Title: Troponin I 1 (tni-1), Caenorhabditis elegans

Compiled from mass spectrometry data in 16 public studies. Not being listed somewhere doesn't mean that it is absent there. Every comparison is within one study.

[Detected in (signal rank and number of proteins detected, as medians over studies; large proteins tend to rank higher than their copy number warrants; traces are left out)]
- L4 larva	no. 890 of 3800 (2 studies, 810 to 970)
- larva	no. 1300 of 3300 (1 study)
- whole animal	no. 1600 of 5200 (2 studies, 1300 to 1900)
- whole body	no. 1700 of 5100 (5 studies, 1500 to 4000)
- whole organism	no. 1900 of 4800 (4 studies, 940 to 2400)
- young adult	no. 2800 of 5200 (2 studies, 2000 to 3500)

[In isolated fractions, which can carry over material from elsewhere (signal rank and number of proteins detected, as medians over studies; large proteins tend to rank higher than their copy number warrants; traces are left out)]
- L4 larva, mitochondria	no. 1300 of 5900 (1 study)

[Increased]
- L3 larvae (exiting dauer) vs dauer larvae — whole daf-2(e1370) mutant Caenorhabditis elegans larvae — quantified only in L3 larva (n=3)

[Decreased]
- day 15 vs day 1 of adulthood, wild type — whole adult C. elegans worms — 1.6× (n=4)
- adult day 12 vs adult day 2, both control RNAi — whole adult Caenorhabditis elegans worms fed E. coli HT115 — 2.1× (n=5)
- cisplatin (300 ug/ml, 6 h) vs untreated — 1-day-old adult Caenorhabditis elegans wild-type worms — 1.9× (n=4)
- cisplatin (300 ug/ml, 6 h) vs untreated, in sek-1 mutants — 1-day-old adult Caenorhabditis elegans sek-1 mutant worms — 2.2× (n=4)

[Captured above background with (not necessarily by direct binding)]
- UNC-45-miniTurbo proximity labelling vs UNC-45-FLAG negative control — streptavidin pull-downs from young adult Caenorhabditis elegans with transgenes expressed in body wall muscle — quantified only in UNC-45 miniTurbo (n=5)